# Danio rerio plpp3 – Phospholipid phosphatase 3 [A0A8M1RMU0]

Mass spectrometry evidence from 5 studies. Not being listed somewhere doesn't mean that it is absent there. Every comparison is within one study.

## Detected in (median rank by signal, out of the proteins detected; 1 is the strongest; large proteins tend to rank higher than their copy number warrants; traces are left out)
PAC2 cells: no. 1800 of 6400 (1 study)
embryo: no. 2400 of 7700 (1 study)
atrium: no. 2400 of 5300 (1 study)
ventricle: no. 2700 of 5000 (1 study)
larva: no. 3000 of 6000 (1 study)
liver: no. 3200 of 5200 (1 study)

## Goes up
zebrafish PAC2 embryonic cell line cultured cells; day 14 (stationary phase) vs day 8 (exponential phase): 2.1× (n=4)
zebrafish PAC2 embryonic cell line cultured cells; day 28 (late stationary phase) vs day 4 (early exponential phase): 2.3× (n=3)
zebrafish PAC2 embryonic cell line cultured cells; day 18 (early stationary phase) vs day 7 (mid-exponential phase): 1.6× (n=3)